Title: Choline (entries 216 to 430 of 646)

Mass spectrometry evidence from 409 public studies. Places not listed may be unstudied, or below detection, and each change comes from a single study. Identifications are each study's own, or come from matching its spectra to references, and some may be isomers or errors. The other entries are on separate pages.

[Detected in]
  midbrain organoids (Homo sapiens): 1 study
  neutrophils (Homo sapiens): 1 study
  thyroid (Homo sapiens): 1 study
  fallopian tube epithelial cells (Homo sapiens): 1 study
  ovarian cancer cells (Homo sapiens): 1 study
  UOK262 cells (Homo sapiens): 1 study
  A549 cells (Homo sapiens with Rickettsia parkeri): 1 study
  amniotic fluid (Homo sapiens): 1 study
  prostate tumor xenograft (Homo sapiens with Mus musculus): 1 study
  peripheral blood mononuclear cells (Homo sapiens): 1 study
  tumor-associated myeloid cells (Homo sapiens): 1 study
  esophagus (Homo sapiens): 1 study
  KURAMOCHI cells (Homo sapiens): 1 study
  primary tumor (Homo sapiens): 1 study
  metastatic tumor (Homo sapiens): 1 study
  glioblastoma cells (Homo sapiens): 1 study
  JHOC-5 cells (Homo sapiens): 1 study
  skin-derived cells (Homo sapiens): 1 study
  BT-474 cells (Homo sapiens): 1 study
  U2OS cells (Homo sapiens): 1 study
  CAL-120 cells (Homo sapiens): 1 study
  HCC1806 cells (Homo sapiens): 1 study
  Hs 578T cells (Homo sapiens): 1 study
  MDA-MB-468 cells (Homo sapiens): 1 study
  SUM159PT cells (Homo sapiens): 1 study
  pulmonary artery smooth muscle cells (Homo sapiens): 1 study
  MDA-MB-453 cells (Homo sapiens): 1 study
  lymphoblastoid cells (Homo sapiens): 1 study
  HT-1080 cells (Homo sapiens): 1 study
  T cells (Homo sapiens): 1 study
  MIA PaCa-2 cells (Homo sapiens): 1 study
  iPSC-derived microglia (Homo sapiens): 1 study
  vitreous humor (Homo sapiens): 1 study
  A375-VR cells (Homo sapiens): 1 study
  red blood cells (Homo sapiens with Babesia divergens): 1 study
  natural killer cells (Homo sapiens): 1 study
  H1299 cells (Homo sapiens): 1 study
  HEK293T cells (Homo sapiens): 1 study
  clear cell renal cell carcinoma (Homo sapiens): 1 study
  kidney (Homo sapiens): 1 study
  right atrium (Homo sapiens): 1 study
  cerebral cortex (Homo sapiens): 1 study
  cerebellum (Homo sapiens): 1 study
  lymphoblastoid cell lines (Homo sapiens): 1 study
  neural progenitor cells (Homo sapiens): 1 study
  iPSC-derived neural progenitor cells (Homo sapiens): 1 study
  iPSC-derived forebrain neurons (Homo sapiens): 1 study
  MDS-L cells (Homo sapiens): 1 study
  plant tissue (Hypericum longistylum): 1 study
  plant tissue (Ilex latifolia): 1 study
  plant tissue (Juncus setchuensis): 1 study
  plant tissue (Kadsura longipedunculata): 1 study
  edible part (Lactuca sativa): 1 study
  plant tissue (Laurus nobilis): 1 study
  whole plant (Leonurus japonicus): 1 study
  plant tissue (Lespedeza thunbergii subsp. formosa): 1 study
  multiple tissues (Liriodendron chinense): 1 study
  plant tissue (Lonicera japonica): 1 study
  plant tissue (Lycium chinense): 1 study
  plant tissue (Lygodium japonicum): 1 study
  liver (Macaca fascicularis): 1 study
  hepatic portal vein serum (Macaca fascicularis): 1 study
  fruit (Malus domestica): 1 study
  several tissues (Marchantia polymorpha): 1 study
  several tissues (Melia azedarach): 1 study
  cecal contents (Mesocricetus auratus): 1 study
  several tissues (Michelia maudiae): 1 study
  plant tissue (Morella rubra): 1 study
  plant tissue (Morus alba): 1 study
  gut (Mus musculus): 1 study
  eye organoids (Mus musculus): 1 study
  small intestinal content (Mus musculus): 1 study
  urinary bladder (Mus musculus): 1 study
  bone marrow (Mus musculus): 1 study
  intestine (Mus musculus): 1 study
  hindbrain (Mus musculus): 1 study
  feces (Mus musculus with Bacteroides acidifaciens): 1 study
  feces (Mus musculus with Clostridia): 1 study
  feces (Mus musculus with Escherichia coli): 1 study
  NIH-3T3 cells (Mus musculus): 1 study
  glioblastoma neurospheres (Mus musculus): 1 study
  hypothalamus (Mus musculus): 1 study
  nucleus accumbens (Mus musculus): 1 study
  cecal contents (Mus musculus with Clostridioides difficile): 1 study
  blood (Mus musculus): 1 study
  C2C12 myoblasts (Mus musculus): 1 study
  quadriceps muscle (Mus musculus): 1 study
  skeletal muscle (Mus musculus): 1 study
  soft tissue sarcoma (Mus musculus): 1 study
  cecal contents (Mus musculus with Bacteroides thetaiotaomicron with Collinsella aerofaciens with Eubacterium rectale with Parabacteroides distasonis with Edwardsiella tarda): 1 study
  cecal contents (Mus musculus with Bacteroides thetaiotaomicron): 1 study
  cecal contents (Mus musculus with Clostridium sporogenes): 1 study
  cecal contents (Mus musculus with Anaerostipes sp.): 1 study
  cecal contents (Mus musculus with Citrobacter portucalensis): 1 study
  feces (Mus musculus with Bacteroides thetaiotaomicron with Collinsella aerofaciens with Eubacterium rectale with Parabacteroides distasonis with Edwardsiella tarda): 1 study
  feces (Mus musculus with Bacteroides thetaiotaomicron): 1 study
  feces (Mus musculus with Anaerostipes sp.): 1 study
  feces (Mus musculus with Citrobacter portucalensis): 1 study
  blood serum (Mus musculus with Bacteroides thetaiotaomicron with Collinsella aerofaciens with Eubacterium rectale with Parabacteroides distasonis with Edwardsiella tarda): 1 study
  blood serum (Mus musculus with Bacteroides thetaiotaomicron with Collinsella aerofaciens with Eubacterium rectale with Parabacteroides distasonis with Edwardsiella tarda with Clostridium sporogenes): 1 study
  blood serum (Mus musculus with Bacteroides thetaiotaomicron): 1 study
  blood serum (Mus musculus with Clostridium sporogenes): 1 study
  blood serum (Mus musculus with Anaerostipes sp.): 1 study
  blood serum (Mus musculus with Citrobacter portucalensis): 1 study
  urine (Mus musculus with Bacteroides thetaiotaomicron with Collinsella aerofaciens with Eubacterium rectale with Parabacteroides distasonis with Edwardsiella tarda): 1 study
  urine (Mus musculus with Bacteroides thetaiotaomicron with Collinsella aerofaciens with Eubacterium rectale with Parabacteroides distasonis with Edwardsiella tarda with Clostridium sporogenes): 1 study
  urine (Mus musculus with Bacteroides thetaiotaomicron): 1 study
  urine (Mus musculus with Clostridium sporogenes): 1 study
  urine (Mus musculus with Anaerostipes sp.): 1 study
  urine (Mus musculus with Citrobacter portucalensis): 1 study
  cecal contents (Mus musculus with Bacteroides thetaiotaomicron with Collinsella aerofaciens with Eubacterium rectale with Parabacteroides distasonis with Edwardsiella tarda with Clostridium sporogenes): 1 study
  feces (Mus musculus with Bacteroides thetaiotaomicron with Collinsella aerofaciens with Eubacterium rectale with Parabacteroides distasonis with Edwardsiella tarda with Clostridium sporogenes): 1 study
  feces (Mus musculus with Clostridium sporogenes): 1 study
  blood plasma (Mus musculus with Plasmodium chabaudi): 1 study
  macrophages (Mus musculus with Homo sapiens): 1 study
  peritoneal macrophages (Mus musculus with Homo sapiens): 1 study
  duodenum (Mus musculus): 1 study
  cecum (Mus musculus with Escherichia coli): 1 study
  hematopoietic stem and progenitor cells (Mus musculus): 1 study
  tumor-infiltrating neutrophils (Mus musculus): 1 study
  cecum (Mus musculus with microbial community): 1 study
  intestinal epithelial cells (Mus musculus): 1 study
  Fh1fl/fl cells (Mus musculus): 1 study
  Fh1-/- cells (Mus musculus): 1 study
  kidney epithelial cells (Mus musculus): 1 study
  mesenchymal stem cells (Mus musculus): 1 study
  spleen B cells (Mus musculus): 1 study
  lung airways (Mus musculus): 1 study
  tumor-associated myeloid cells (Mus musculus): 1 study
  blood CD8+ T cells (Mus musculus): 1 study
  spleen and lymph node CD8+ T cells (Mus musculus): 1 study
  cecal contents (Mus musculus with Eggerthella lenta): 1 study
  large intestine contents (Mus musculus): 1 study
  large intestine contents (Mus musculus with Eggerthella lenta): 1 study
  small intestine contents (Mus musculus with Eggerthella lenta): 1 study
  embryonic fibroblasts (Mus musculus): 1 study
  choroid plexus (Mus musculus): 1 study
  peripheral blood mononuclear cells (Mus musculus): 1 study
  spleen macrophages (Mus musculus): 1 study
  liver macrophages (Mus musculus): 1 study
  dorsal root ganglion (Mus musculus): 1 study
  cultured kidney cells (Mus musculus): 1 study
  fetal brain (Mus musculus): 1 study
  fetal heart (Mus musculus): 1 study
  fetal liver (Mus musculus): 1 study
  HY19636 cells (Mus musculus): 1 study
  MEL cells (Mus musculus): 1 study
  cerebrospinal fluid (Mus musculus): 1 study
  embryonic liver (Mus musculus): 1 study
  embryonic cerebrospinal fluid (Mus musculus): 1 study
  colon mucosa (Mus musculus): 1 study
  CAR-T cells (Mus musculus): 1 study
  CD8 CAR-T cells (Mus musculus): 1 study
  microglia (Mus musculus): 1 study
  stomach contents (Mus musculus): 1 study
  proximal small intestine contents (Mus musculus): 1 study
  mid small intestine contents (Mus musculus): 1 study
  distal small intestine contents (Mus musculus): 1 study
  white adipose tissue (Mus musculus): 1 study
  amygdala (Mus musculus): 1 study
  bone marrow-derived macrophages (Mus musculus with Escherichia coli): 1 study
  Pfa1 cells (Mus musculus): 1 study
  colon (Mus musculus): 1 study
  lung tumor-derived cell lines (Mus musculus): 1 study
  3T3-L1 cells (Mus musculus): 1 study
  natural killer cells (Mus musculus): 1 study
  red blood cells (Mus musculus): 1 study
  astrocytes (Mus musculus): 1 study
  portal vein plasma (Mus musculus): 1 study
  small cell lung cancer cells (Mus musculus): 1 study
  T cells (Mus musculus): 1 study
  splenic Tfh cells (Mus musculus): 1 study
  edible part (Musa acuminata): 1 study
  multiple tissues (Musa balbisiana): 1 study
  cultured cells (Navicula perminuta): 1 study
  several tissues (Nephrolepis auriculata): 1 study
  plant tissue (Nerium oleander): 1 study
  leaf (Nicotiana benthamiana): 1 study
  cultured cells (Nitzschia lecointei): 1 study
  several tissues (Nyssa sinensis): 1 study
  edible part (Ocimum basilicum): 1 study
  plant tissue (Oenanthe javanica): 1 study
  plant tissue (Opuntia dillenii): 1 study
  plant tissue (Ormosia hosiei): 1 study
  skeletal muscle (Oryctolagus cuniculus): 1 study
  mixed tissues (Oryza sativa): 1 study
  flag leaf (Oryza sativa): 1 study
  leaf (Oryza sativa): 1 study
  several tissues (Osmanthus fragrans): 1 study
  rumen fluid (Ovis aries): 1 study
  blood (Papio): 1 study
  plant tissue (Passiflora edulis): 1 study
  plant tissue (Perilla frutescens): 1 study
  plant tissue (Persicaria chinensis): 1 study
  edible part (Phaseolus vulgaris): 1 study
  fruit (Phoenix dactylifera): 1 study
  plant tissue (Phyllostachys edulis): 1 study
  plant tissue (Pinellia ternata): 1 study
  leaf (Piper): 1 study
  plant tissue (Pithecellobium dulce): 1 study
  infected red blood cells (Plasmodium falciparum with Homo sapiens): 1 study
  plant tissue (Platycodon grandiflorus): 1 study
  plant tissue (Pleuropterus multiflorus): 1 study
  plant tissue (Polygonatum cyrtonema): 1 study
  cultured cells (Porphyromonas gingivalis): 1 study
  plant tissue (Portulaca oleracea): 1 study
  plant tissue (Prunus persica): 1 study
  cultured cells (Pseudomonas aeruginosa): 1 study
  several tissues (Punica granatum): 1 study
  edible part (Pyrus communis): 1 study
  plant tissue (Quercus aliena): 1 study
  several tissues (Raphanus sativus): 1 study
  feces (Rattus norvegicus): 1 study
  blood serum (Rattus norvegicus): 1 study
  cecum (Rattus norvegicus): 1 study